## Human squamous versus basal cell carcinoma: tumour interstitial fluid proteins

Squamous and basal cell carcinomas are the two keratinocyte carcinomas of the skin. Squamous cell carcinoma carries a real risk of recurrence and metastasis, while basal cell carcinoma almost never spreads. Fluid was recovered by centrifugation of surgical tumour biopsies from different patients with each cancer, to compare the proteins in the tumour microenvironment.

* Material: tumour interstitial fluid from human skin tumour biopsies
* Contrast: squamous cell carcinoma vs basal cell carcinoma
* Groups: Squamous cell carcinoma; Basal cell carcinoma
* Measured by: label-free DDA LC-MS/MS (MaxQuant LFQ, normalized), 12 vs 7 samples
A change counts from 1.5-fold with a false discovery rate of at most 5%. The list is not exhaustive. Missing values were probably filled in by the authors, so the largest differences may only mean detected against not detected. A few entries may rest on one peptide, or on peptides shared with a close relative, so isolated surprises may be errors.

Of 511 proteins compared, 56 were higher and 76 lower in “Squamous cell carcinoma” than in “Basal cell carcinoma”.

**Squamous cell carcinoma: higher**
FABP5 (Fatty acid-binding protein 5): 10-fold, 11/12 agree; S100A8 (Protein S100-A8): 9.9-fold, 11/12 agree; S100A9 (Protein S100-A9): 8.2-fold, 11/12 agree; S100A7 (Protein S100-A7): 5.7-fold, 10/12 agree; SFN (14-3-3 protein sigma): 5.2-fold, 12/12 agree; TYMP (Thymidine phosphorylase): 4.4-fold, 12/12 agree; JUP (Junction plakoglobin): 4.3-fold, 12/12 agree; CA2 (Carbonic anhydrase 2): 3.9-fold, 11/12 agree; IVL (Involucrin): 3.1-fold, 10/12 agree; CORO1A (Coronin-1A): 3-fold, 12/12 agree; IGHA1 (Immunoglobulin heavy constant alpha 1): 3-fold, 11/12 agree.
WARS1 (Tryptophan--tRNA ligase, cytoplasmic): 2.8-fold, 11/12 agree; PNP (Purine nucleoside phosphorylase): 2.8-fold, 12/12 agree; SERPINB5 (Serpin B5): 2.8-fold, 12/12 agree; CRABP2 (Cellular retinoic acid-binding protein 2): 2.7-fold, 12/12 agree; PLEC (Plectin): 2.5-fold, 11/12 agree; LSP1 (Lymphocyte-specific protein 1): 2.4-fold, 12/12 agree; CYCS (Cytochrome c): 2.3-fold, 11/12 agree; CD44 (CD44 antigen): 2.3-fold, 11/12 agree; CSTB (Cystatin-B): 2.2-fold, 11/12 agree; CD163 (Scavenger receptor cysteine-rich type 1 protein M130): 2.2-fold, 11/12 agree; HSPD1 (60 kDa heat shock protein, mitochondrial): 2.1-fold, 12/12 agree.
IGKC (Immunoglobulin kappa constant): 2.1-fold, 10/12 agree; CTSB (Cathepsin B): 2.1-fold, 11/12 agree; LRG1 (Leucine-rich alpha-2-glycoprotein): 2.1-fold, 11/12 agree; PLS3 (Plastin-3): 2.1-fold, 11/12 agree; LAP3 (Cytosol aminopeptidase): 2.1-fold, 11/12 agree; ZNF185 (Zinc finger protein 185): 2.1-fold, 11/12 agree; TUBA1C (Tubulin alpha-1C chain): 2-fold, 11/12 agree; FDPS (Farnesyl pyrophosphate synthase): 2-fold, 11/12 agree; TXN (Thioredoxin): 2-fold, 12/12 agree; LDHA (L-lactate dehydrogenase A chain): 1.9-fold, 11/12 agree; ALDOA (Fructose-bisphosphate aldolase A): 1.9-fold, 12/12 agree.
CDH1 (Cadherin-1): 1.9-fold, 12/12 agree; ADIRF (Adipogenesis regulatory factor): 1.9-fold, 11/12 agree; PKM (Pyruvate kinase PKM): 1.9-fold, 11/12 agree; PYCARD (Apoptosis-associated speck-like protein containing a CARD): 1.8-fold, 11/12 agree; IFI16 (Gamma-interferon-inducible protein 16): 1.8-fold, 10/12 agree; NAGK (N-acetyl-D-glucosamine kinase): 1.8-fold, 12/12 agree; GLRX3 (Glutaredoxin-3): 1.8-fold, 10/12 agree; PRKAR1A (cAMP-dependent protein kinase type I-alpha regulatory subunit): 1.8-fold, 11/12 agree; TXNDC17 (Thioredoxin domain-containing protein 17): 1.7-fold, 12/12 agree; PLIN3 (Perilipin-3): 1.7-fold, 12/12 agree; PSME1 (Proteasome activator complex subunit 1): 1.7-fold, 11/12 agree.
TMOD3 (Tropomodulin-3): 1.7-fold, 12/12 agree; TPM3 (Tropomyosin alpha-3 chain): 1.7-fold, 11/12 agree; SH3BGRL3 (SH3 domain-binding glutamic acid-rich-like protein 3): 1.7-fold, 11/12 agree; GNAI2 (Guanine nucleotide-binding protein G(i) subunit alpha-2): 1.7-fold, 12/12 agree; TPT1 (Translationally-controlled tumor protein): 1.7-fold, 10/12 agree; RAD23B (UV excision repair protein RAD23 homolog B): 1.6-fold, 11/12 agree; RAB7A (Ras-related protein Rab-7a): 1.6-fold, 11/12 agree; STX7 (Syntaxin-7): 1.6-fold, 11/12 agree; ATP6V1G1 (V-type proton ATPase subunit G 1): 1.6-fold, 12/12 agree; YWHAH (14-3-3 protein eta): 1.5-fold, 11/12 agree; C8B (Complement component C8 beta chain): 1.5-fold, 11/12 agree.
CAP1 (Adenylyl cyclase-associated protein 1): 1.5-fold, 12/12 agree.

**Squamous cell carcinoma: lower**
PHGDH (D-3-phosphoglycerate dehydrogenase): 15-fold, 12/12 agree; PYGB (Glycogen phosphorylase, brain form): 7.8-fold, 12/12 agree; DDAH2 (Putative hydrolase DDAH2): 7.5-fold, 12/12 agree; PGM1 (Phosphoglucomutase-1): 6.9-fold, 12/12 agree; ALDH7A1 (Alpha-aminoadipic semialdehyde dehydrogenase): 5.4-fold, 12/12 agree; PREP (Prolyl endopeptidase): 4.9-fold, 12/12 agree; ANXA3 (Annexin A3): 4.4-fold, 11/12 agree; DPYSL3 (Dihydropyrimidinase-related protein 3): 4.3-fold, 11/12 agree; DPYSL2 (Dihydropyrimidinase-related protein 2): 4.2-fold, 12/12 agree; DDX1 (ATP-dependent RNA helicase DDX1): 4-fold, 11/12 agree; CIRBP (Cold-inducible RNA-binding protein): 3.7-fold, 12/12 agree; NASP (Nuclear autoantigenic sperm protein): 3.3-fold, 12/12 agree; UGP2 (UTP--glucose-1-phosphate uridylyltransferase): 3.3-fold, 12/12 agree; FBLN1 (Fibulin-1): 3.2-fold, 12/12 agree; NUCKS1 (Nuclear ubiquitous casein and cyclin-dependent kinase substrate 1): 3.1-fold, 12/12 agree; SAE1 (SUMO-activating enzyme subunit 1): 3.1-fold, 12/12 agree; TAGLN (Transgelin): 3.1-fold, 11/12 agree; XRCC5 (X-ray repair cross-complementing protein 5): 3.1-fold, 12/12 agree; XPO1 (Exportin-1): 3-fold, 12/12 agree; SSB (Lupus La protein): 3-fold, 12/12 agree; ILF2 (Interleukin enhancer-binding factor 2): 3-fold, 12/12 agree; APEX1 (DNA repair nuclease/redox regulator APEX1): 2.9-fold, 12/12 agree; TUBB (Tubulin beta chain): 2.9-fold, 11/12 agree; TKFC (Triokinase/FMN cyclase): 2.9-fold, 12/12 agree; CPNE1 (Copine-1): 2.9-fold, 11/12 agree; ENOPH1 (Enolase-phosphatase E1): 2.7-fold, 12/12 agree; RTCB (RNA-splicing ligase RtcB homolog): 2.7-fold, 12/12 agree; CSE1L (Exportin-2): 2.6-fold, 11/12 agree; HNRNPU (Heterogeneous nuclear ribonucleoprotein U): 2.6-fold, 11/12 agree.
TSN (Translin): 2.6-fold, 12/12 agree; PEBP1 (Phosphatidylethanolamine-binding protein 1): 2.5-fold, 12/12 agree; CAST (Calpastatin): 2.4-fold, 12/12 agree; VARS1 (Valine--tRNA ligase): 2.4-fold, 12/12 agree; HMGB1 (High mobility group protein B1): 2.4-fold, 12/12 agree; C11orf54 (Ester hydrolase C11orf54): 2.2-fold, 12/12 agree; PRDX2 (Peroxiredoxin-2): 2.2-fold, 11/12 agree; GLOD4 (Glyoxalase domain-containing protein 4): 2.2-fold, 12/12 agree; CAND1 (Cullin-associated NEDD8-dissociated protein 1): 2.2-fold, 12/12 agree; UBA3 (NEDD8-activating enzyme E1 catalytic subunit): 2.2-fold, 12/12 agree; HUWE1 (E3 ubiquitin-protein ligase HUWE1): 2.2-fold, 10/12 agree; ADH5 (Alcohol dehydrogenase class-3): 2.2-fold, 12/12 agree; RNPEP (Aminopeptidase B): 2.2-fold, 12/12 agree; CSRP1 (Cysteine and glycine-rich protein 1): 2.2-fold, 12/12 agree; XRCC6 (X-ray repair cross-complementing protein 6): 2.2-fold, 12/12 agree; MIF (Macrophage migration inhibitory factor): 2.1-fold, 12/12 agree; ESD (S-formylglutathione hydrolase): 2.1-fold, 11/12 agree; HNRNPA0 (Heterogeneous nuclear ribonucleoprotein A0): 2-fold, 12/12 agree; ABHD14B (Putative protein-lysine deacylase ABHD14B): 2-fold, 12/12 agree; HNRNPD (Heterogeneous nuclear ribonucleoprotein D0): 2-fold, 11/12 agree; ANP32E (Acidic leucine-rich nuclear phosphoprotein 32 family member E): 2-fold, 11/12 agree; AKR1B1 (Aldo-keto reductase family 1 member B1): 2-fold, 12/12 agree; FLNA (Filamin-A): 2-fold, 10/12 agree; DDX39B (Spliceosome RNA helicase DDX39B): 2-fold, 11/12 agree; CLIC4 (Chloride intracellular channel protein 4): 2-fold, 12/12 agree; PRMT1 (Protein arginine N-methyltransferase 1): 2-fold, 12/12 agree; HNRNPA1/HNRNPA1L2 (Heterogeneous nuclear ribonucleoprotein A1): 1.9-fold, 11/12 agree; NCL (Nucleolin): 1.9-fold, 11/12 agree; GDI1 (Rab GDP dissociation inhibitor alpha): 1.8-fold, 12/12 agree.
BLMH (Bleomycin hydrolase): 1.8-fold, 11/12 agree; HMGB2 (High mobility group protein B2): 1.8-fold, 10/12 agree; NUTF2 (Nuclear transport factor 2): 1.8-fold, 12/12 agree; PFKL (ATP-dependent 6-phosphofructokinase, liver type): 1.8-fold, 10/12 agree; GRHPR (Glyoxylate reductase/hydroxypyruvate reductase): 1.8-fold, 12/12 agree; ANP32A (Acidic leucine-rich nuclear phosphoprotein 32 family member A): 1.7-fold, 11/12 agree; AARS1 (Alanine--tRNA ligase, cytoplasmic): 1.7-fold, 10/12 agree; RANBP1 (Ran-specific GTPase-activating protein): 1.7-fold, 11/12 agree; MYH9 (Myosin-9): 1.7-fold, 12/12 agree; WDR1 (WD repeat-containing protein 1): 1.7-fold, 12/12 agree; SYNCRIP (Heterogeneous nuclear ribonucleoprotein Q): 1.7-fold, 12/12 agree; NAP1L4 (Nucleosome assembly protein 1-like 4): 1.7-fold, 12/12 agree; HSPA1B/HSPA1A (Heat shock 70 kDa protein 1B): 1.7-fold, 12/12 agree; MDH1 (Malate dehydrogenase, cytoplasmic): 1.6-fold, 11/12 agree; USP5 (Ubiquitin carboxyl-terminal hydrolase 5): 1.6-fold, 11/12 agree; SOD1 (Superoxide dismutase [Cu-Zn]): 1.6-fold, 12/12 agree; SH3BGRL (Adapter SH3BGRL): 1.6-fold, 12/12 agree; GLO1 (Lactoylglutathione lyase): 1.5-fold, 11/12 agree.

Squamous cell carcinoma fluid is richer in markers of keratinocyte terminal differentiation and epidermal stress, including S100A7, involucrin, 14-3-3 sigma, serpin B5 and CRABP2, in keeping with the keratinizing nature of these tumours. S100A8/A9 and leukocyte proteins such as coronin-1A, LSP1 and CD163 are also higher, so differences in immune infiltration likely contribute. Basal cell carcinoma fluid has more PHGDH, several metabolic enzymes and nuclear RNA-binding proteins.